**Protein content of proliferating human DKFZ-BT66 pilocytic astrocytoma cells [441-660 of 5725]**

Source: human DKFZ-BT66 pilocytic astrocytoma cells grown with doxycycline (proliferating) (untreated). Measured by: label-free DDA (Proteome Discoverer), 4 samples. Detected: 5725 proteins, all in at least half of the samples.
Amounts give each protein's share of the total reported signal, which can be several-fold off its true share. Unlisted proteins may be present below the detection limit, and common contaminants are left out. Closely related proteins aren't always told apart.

RUVBL2 RuvB-like 2 [Q9Y230]  400 ppm
RPL13 Large ribosomal subunit protein eL13 [P26373]  400 ppm
TMED4 Transmembrane emp24 domain-containing protein 4 [Q7Z7H5]  400 ppm
TPP1 Tripeptidyl-peptidase 1 [O14773]  400 ppm
PSMA1 Proteasome subunit alpha type-1 [P25786]  400 ppm
NDUFS1 NADH-ubiquinone oxidoreductase 75 kDa subunit, mitochondrial [P28331]  400 ppm
AARS1 Alanine--tRNA ligase, cytoplasmic [P49588]  400 ppm
BSG Basigin [P35613]  400 ppm
ANXA11 Annexin A11 [P50995]  400 ppm
P4HA1 Prolyl 4-hydroxylase subunit alpha-1 [P13674]  400 ppm
EIF4A3 Eukaryotic initiation factor 4A-III [P38919]  400 ppm
PSME2 Proteasome activator complex subunit 2 [Q9UL46]  400 ppm
RPS21 Small ribosomal subunit protein eS21 [P63220]  390 ppm
KARS1 Lysine--tRNA ligase [Q15046]  390 ppm
ARID1A AT-rich interactive domain-containing protein 1A [O14497]  390 ppm
LIMA1 LIM domain and actin-binding protein 1 [Q9UHB6]  390 ppm
MCM4 DNA replication licensing factor MCM4 [P33991]  390 ppm
CNN3 Calponin-3 [Q15417]  390 ppm
PSMA7 Proteasome subunit alpha type-7 [O14818]  390 ppm
RPL13A Large ribosomal subunit protein uL13 [P40429]  390 ppm
MIF Macrophage migration inhibitory factor [P14174]  390 ppm
CORO1C Coronin-1C [Q9ULV4]  390 ppm
XPO1 Exportin-1 [O14980]  380 ppm
SLC25A6 ADP/ATP translocase 3 [P12236]  380 ppm
MYOF Myoferlin [Q9NZM1]  380 ppm
PEBP1 Phosphatidylethanolamine-binding protein 1 [P30086]  380 ppm
MCAM Cell surface glycoprotein MUC18 [P43121]  380 ppm
TMED10 Transmembrane emp24 domain-containing protein 10 [P49755]  380 ppm
DLD Dihydrolipoyl dehydrogenase, mitochondrial [P09622]  380 ppm
CYC1 Cytochrome c1, heme protein, mitochondrial [P08574]  380 ppm
BCLAF1 Bcl-2-associated transcription factor 1 [Q9NYF8]  380 ppm
ALDH18A1 Delta-1-pyrroline-5-carboxylate synthase [P54886]  380 ppm
SNRPA1 U2 small nuclear ribonucleoprotein A' [P09661]  380 ppm
EIF3B Eukaryotic translation initiation factor 3 subunit B [P55884]  380 ppm
HNRNPH3 Heterogeneous nuclear ribonucleoprotein H3 [P31942]  380 ppm
SRSF7 Serine/arginine-rich splicing factor 7 [Q16629]  380 ppm
QKI KH domain-containing RNA-binding protein QKI [Q96PU8]  380 ppm
SLC25A11 Mitochondrial 2-oxoglutarate/malate carrier protein [Q02978]  370 ppm
ATP2B1 Plasma membrane calcium-transporting ATPase 1 [P20020]  370 ppm
HNRNPR Heterogeneous nuclear ribonucleoprotein R [O43390]  370 ppm
KIF5B Kinesin-1 heavy chain [P33176]  370 ppm
ATIC Bifunctional purine biosynthesis protein ATIC [P31939]  370 ppm
RUVBL1 RuvB-like 1 [Q9Y265]  370 ppm
NARS1 Asparagine--tRNA ligase, cytoplasmic [O43776]  370 ppm
ANP32A Acidic leucine-rich nuclear phosphoprotein 32 family member A [P39687]  370 ppm
BCAP31 B-cell receptor-associated protein 31 [P51572]  370 ppm
NAP1L1 Nucleosome assembly protein 1-like 1 [P55209]  360 ppm
RANGAP1 Ran GTPase-activating protein 1 [P46060]  360 ppm
STMN1 Stathmin [P16949]  360 ppm
ATP6V1B2 V-type proton ATPase subunit B, brain isoform [P21281]  360 ppm
IPO5 Importin-5 [O00410]  360 ppm
YBX3 Y-box-binding protein 3 [P16989]  360 ppm
EIF3C Eukaryotic translation initiation factor 3 subunit C [Q99613]  360 ppm
DECR1 2,4-dienoyl-CoA reductase [(3E)-enoyl-CoA-producing], mitochondrial [Q16698]  360 ppm
GCN1 Stalled ribosome sensor GCN1 [Q92616]  360 ppm
NOMO2 BOS complex subunit NOMO2 [Q5JPE7]  360 ppm
KHDRBS1 KH domain-containing, RNA-binding, signal transduction-associated protein 1 [Q07666]  360 ppm
TBCA Tubulin-specific chaperone A [O75347]  360 ppm
COX5A Cytochrome c oxidase subunit 5A, mitochondrial [P20674]  360 ppm
RPS19 Small ribosomal subunit protein eS19 [P39019]  360 ppm
EDC4 Enhancer of mRNA-decapping protein 4 [Q6P2E9]  360 ppm
ERAP2 Endoplasmic reticulum aminopeptidase 2 [Q6P179]  360 ppm
LAMB1 Laminin subunit beta-1 [P07942]  360 ppm
ARF4 ADP-ribosylation factor 4 [P18085]  360 ppm
METTL3 N(6)-adenosine-methyltransferase catalytic subunit METTL3 [Q86U44]  350 ppm
SAMHD1 Deoxynucleoside triphosphate triphosphohydrolase SAMHD1 [Q9Y3Z3]  350 ppm
RPS27 Small ribosomal subunit protein eS27 [P42677]  350 ppm
RPL27A Large ribosomal subunit protein uL15 [P46776]  350 ppm
DSTN Destrin [P60981]  350 ppm
APOE Apolipoprotein E [P02649]  350 ppm
ADH5 Alcohol dehydrogenase class-3 [P11766]  350 ppm
MYO9B Unconventional myosin-IXb [Q13459]  350 ppm
ITGAV Integrin alpha-V [P06756]  350 ppm
RARS1 Arginine--tRNA ligase, cytoplasmic [P54136]  350 ppm
PGD 6-phosphogluconate dehydrogenase, decarboxylating [P52209]  350 ppm
ALDH7A1 Alpha-aminoadipic semialdehyde dehydrogenase [P49419]  350 ppm
H1-5 Histone H1.5 [P16401]  350 ppm
TARS1 Threonine--tRNA ligase 1, cytoplasmic [P26639]  350 ppm
ARHGDIA Rho GDP-dissociation inhibitor 1 [P52565]  340 ppm
CSRP1 Cysteine and glycine-rich protein 1 [P21291]  340 ppm
RBM39 RNA-binding protein 39 [Q14498]  340 ppm
NUP93 Nuclear pore complex protein Nup93 [Q8N1F7]  340 ppm
RPL15 Large ribosomal subunit protein eL15 [P61313]  340 ppm
CALD1 Caldesmon [Q05682]  340 ppm
DDOST Dolichyl-diphosphooligosaccharide--protein glycosyltransferase 48 kDa subunit [P39656]  340 ppm
HUWE1 E3 ubiquitin-protein ligase HUWE1 [Q7Z6Z7]  340 ppm
FLOT2 Flotillin-2 [Q14254]  340 ppm
HP1BP3 Heterochromatin protein 1-binding protein 3 [Q5SSJ5]  340 ppm
ERH Enhancer of rudimentary homolog [P84090]  340 ppm
SNRPD2 Small nuclear ribonucleoprotein Sm D2 [P62316]  340 ppm
DYNC1I2 Cytoplasmic dynein 1 intermediate chain 2 [Q13409]  340 ppm
RPL10A Large ribosomal subunit protein uL1 [P62906]  340 ppm
RBBP7 Histone-binding protein RBBP7 [Q16576]  340 ppm
ESYT1 Extended synaptotagmin-1 [Q9BSJ8]  330 ppm
GAA Lysosomal alpha-glucosidase [P10253]  330 ppm
CAT Catalase [P04040]  330 ppm
FKBP4 Peptidyl-prolyl cis-trans isomerase FKBP4 [Q02790]  330 ppm
NAP1L4 Nucleosome assembly protein 1-like 4 [Q99733]  330 ppm
EIF2S1 Eukaryotic translation initiation factor 2 subunit 1 [P05198]  330 ppm
PDCD6IP Programmed cell death 6-interacting protein [Q8WUM4]  330 ppm
ATP1B3 Sodium/potassium-transporting ATPase subunit beta-3 [P54709]  330 ppm
LONP1 Lon protease homolog, mitochondrial [P36776]  330 ppm
HMGA1 High mobility group protein HMG-I/HMG-Y [P17096]  330 ppm
SEC22B Vesicle-trafficking protein SEC22b [O75396]  330 ppm
MDH1 Malate dehydrogenase, cytoplasmic [P40925]  330 ppm
ALDH9A1 4-trimethylaminobutyraldehyde dehydrogenase [P49189]  330 ppm
PHGDH D-3-phosphoglycerate dehydrogenase [O43175]  330 ppm
CBR1 Carbonyl reductase [NADPH] 1 [P16152]  330 ppm
PPA2 Inorganic pyrophosphatase 2, mitochondrial [Q9H2U2]  330 ppm
THY1 Thy-1 membrane glycoprotein [P04216]  330 ppm
PSMD11 26S proteasome non-ATPase regulatory subunit 11 [O00231]  320 ppm
PLIN3 Perilipin-3 [O60664]  320 ppm
RAP1B Ras-related protein Rap-1b [P61224]  320 ppm
ACAT1 Acetyl-CoA acetyltransferase, mitochondrial [P24752]  320 ppm
SNRPB Small nuclear ribonucleoprotein-associated proteins B and B' [P14678]  320 ppm
OCIAD1 OCIA domain-containing protein 1 [Q9NX40]  320 ppm
VAPA Vesicle-associated membrane protein-associated protein A [Q9P0L0]  320 ppm
ACAA2 3-ketoacyl-CoA thiolase, mitochondrial [P42765]  320 ppm
SQOR Sulfide:quinone oxidoreductase, mitochondrial [Q9Y6N5]  320 ppm
PSMC3 26S proteasome regulatory subunit 6A [P17980]  320 ppm
GBP1 Guanylate-binding protein 1 [P32455]  320 ppm
MOGS Mannosyl-oligosaccharide glucosidase [Q13724]  320 ppm
CAPN2 Calpain-2 catalytic subunit [P17655]  310 ppm
ANXA7 Annexin A7 [P20073]  310 ppm
FSCN1 Fascin [Q16658]  310 ppm
PALLD Palladin [Q8WX93]  310 ppm
COLGALT1 Procollagen galactosyltransferase 1 [Q8NBJ5]  310 ppm
TXN Thioredoxin [P10599]  310 ppm
PGRMC1 Membrane-associated progesterone receptor component 1 [O00264]  310 ppm
UQCRFS1 Cytochrome b-c1 complex subunit Rieske, mitochondrial [P47985]  310 ppm
PPA1 Inorganic pyrophosphatase [Q15181]  310 ppm
RPS17 Small ribosomal subunit protein eS17 [P08708]  310 ppm
PDHB Pyruvate dehydrogenase E1 component subunit beta, mitochondrial [P11177]  310 ppm
RPS10 Small ribosomal subunit protein eS10 [P46783]  310 ppm
RTCB RNA-splicing ligase RtcB homolog [Q9Y3I0]  310 ppm
HNRNPUL1 Heterogeneous nuclear ribonucleoprotein U-like protein 1 [Q9BUJ2]  310 ppm
PSIP1 PC4 and SFRS1-interacting protein [O75475]  310 ppm
GGH Gamma-glutamyl hydrolase [Q92820]  310 ppm
RAB6A Ras-related protein Rab-6A [P20340]  310 ppm
SMC3 Structural maintenance of chromosomes protein 3 [Q9UQE7]  310 ppm
AK2 Adenylate kinase 2, mitochondrial [P54819]  310 ppm
PLP2 Proteolipid protein 2 [Q04941]  310 ppm
STRAP Serine-threonine kinase receptor-associated protein [Q9Y3F4]  300 ppm
SLC25A12 Electrogenic aspartate/glutamate antiporter SLC25A12, mitochondrial [O75746]  300 ppm
UPF1 Regulator of nonsense transcripts 1 [Q92900]  300 ppm
API5 Apoptosis inhibitor 5 [Q9BZZ5]  300 ppm
PSMD1 26S proteasome non-ATPase regulatory subunit 1 [Q99460]  300 ppm
LUC7L2 Putative RNA-binding protein Luc7-like 2 [Q9Y383]  300 ppm
ETFB Electron transfer flavoprotein subunit beta [P38117]  300 ppm
IARS2 Isoleucine--tRNA ligase, mitochondrial [Q9NSE4]  300 ppm
ATP5F1C ATP synthase F(1) complex subunit gamma, mitochondrial [P36542]  300 ppm
EWSR1 RNA-binding protein EWS [Q01844]  300 ppm
ZYX Zyxin [Q15942]  300 ppm
NANS N-acetylneuraminate-9-phosphate synthase [Q9NR45]  300 ppm
ENSEMBL:ENSBTAP00000025008 (Bos taurus) hypothetical protein  300 ppm
HSDL2 Hydroxysteroid dehydrogenase-like protein 2 [Q6YN16]  300 ppm
CAVIN1 Caveolae-associated protein 1 [Q6NZI2]  300 ppm
SEPTIN2 Septin-2 [Q15019]  300 ppm
MCM5 DNA replication licensing factor MCM5 [P33992]  300 ppm
RNH1 Ribonuclease inhibitor [P13489]  300 ppm
CTTN Src substrate cortactin [Q14247]  300 ppm
SYNM Synemin [O15061]  290 ppm
CORO7 Coronin-7 [P57737]  290 ppm
DEK Protein DEK [P35659]  290 ppm
RPLP1 Large ribosomal subunit protein P1 [P05386]  290 ppm
RBM14 RNA-binding protein 14 [Q96PK6]  290 ppm
PSMD3 26S proteasome non-ATPase regulatory subunit 3 [O43242]  290 ppm
MYLK Myosin light chain kinase, smooth muscle [Q15746]  290 ppm
RPS9 Small ribosomal subunit protein uS4 [P46781]  290 ppm
P3H1 Prolyl 3-hydroxylase 1 [Q32P28]  290 ppm
PSMB1 Proteasome subunit beta type-1 [P20618]  290 ppm
PSMC6 26S proteasome regulatory subunit 10B [P62333]  290 ppm
THRAP3 Thyroid hormone receptor-associated protein 3 [Q9Y2W1]  290 ppm
P4HA2 Prolyl 4-hydroxylase subunit alpha-2 [O15460]  290 ppm
HLA-C HLA class I histocompatibility antigen, C alpha chain [P10321]  290 ppm
PFKP ATP-dependent 6-phosphofructokinase, platelet type [Q01813]  280 ppm
STAT1 Signal transducer and activator of transcription 1-alpha/beta [P42224]  280 ppm
C3 Complement C3 [P01024]  280 ppm
NPEPPS Puromycin-sensitive aminopeptidase [P55786]  280 ppm
CSPG4 Chondroitin sulfate proteoglycan 4 [Q6UVK1]  280 ppm
EHD1 EH domain-containing protein 1 [Q9H4M9]  280 ppm
U2AF2 Splicing factor U2AF 65 kDa subunit [P26368]  280 ppm
FKBP3 Peptidyl-prolyl cis-trans isomerase FKBP3 [Q00688]  280 ppm
PGM1 Phosphoglucomutase-1 [P36871]  280 ppm
RAB2A Ras-related protein Rab-2A [P61019]  280 ppm
SRSF3 Serine/arginine-rich splicing factor 3 [P84103]  280 ppm
MAPRE1 Microtubule-associated protein RP/EB family member 1 [Q15691]  280 ppm
TNKS1BP1 182 kDa tankyrase-1-binding protein [Q9C0C2]  280 ppm
NACA Nascent polypeptide-associated complex subunit alpha [Q13765]  280 ppm
SAFB Scaffold attachment factor B1 [Q15424]  280 ppm
YARS1 Tyrosine--tRNA ligase, cytoplasmic [P54577]  280 ppm
ARCN1 Coatomer subunit delta [P48444]  280 ppm
ERBIN Erbin [Q96RT1]  280 ppm
SRSF4 Serine/arginine-rich splicing factor 4 [Q08170]  280 ppm
DDX21 Nucleolar RNA helicase 2 [Q9NR30]  280 ppm
ACO1 Cytoplasmic aconitate hydratase [P21399]  280 ppm
EPB41L2 Band 4.1-like protein 2 [O43491]  280 ppm
RPL23 Large ribosomal subunit protein uL14 [P62829]  280 ppm
DLAT Dihydrolipoyllysine-residue acetyltransferase component of pyruvate dehydrogenase complex, mitochondrial [P10515]  280 ppm
SNRNP70 U1 small nuclear ribonucleoprotein 70 kDa [P08621]  280 ppm
RCC1 Regulator of chromosome condensation [P18754]  280 ppm
PLS3 Plastin-3 [P13797]  270 ppm
NIBAN2 Protein Niban 2 [Q96TA1]  270 ppm
TPP2 Tripeptidyl-peptidase 2 [P29144]  270 ppm
ATL3 Atlastin-3 [Q6DD88]  270 ppm
LTA4H Leukotriene A-4 hydrolase [P09960]  270 ppm
ELAVL1 ELAV-like protein 1 [Q15717]  270 ppm
EMILIN1 EMILIN-1 [Q9Y6C2]  270 ppm
ADAR Double-stranded RNA-specific adenosine deaminase [P55265]  270 ppm
USO1 General vesicular transport factor p115 [O60763]  270 ppm
COX6C Cytochrome c oxidase subunit 6C [P09669]  270 ppm
TMSB10 Thymosin beta-10 [P63313]  270 ppm
PRPF8 Pre-mRNA-processing-splicing factor 8 [Q6P2Q9]  270 ppm
EPHX1 Epoxide hydrolase 1 [P07099]  270 ppm
ERO1A ERO1-like protein alpha [Q96HE7]  270 ppm
RPL18A Large ribosomal subunit protein eL20 [Q02543]  270 ppm
OXCT1 Succinyl-CoA:3-ketoacid coenzyme A transferase 1, mitochondrial [P55809]  270 ppm
NFKB2 Nuclear factor NF-kappa-B p100 subunit [Q00653]  270 ppm
EIF3I Eukaryotic translation initiation factor 3 subunit I [Q13347]  270 ppm
ASPH Aspartyl/asparaginyl beta-hydroxylase [Q12797]  260 ppm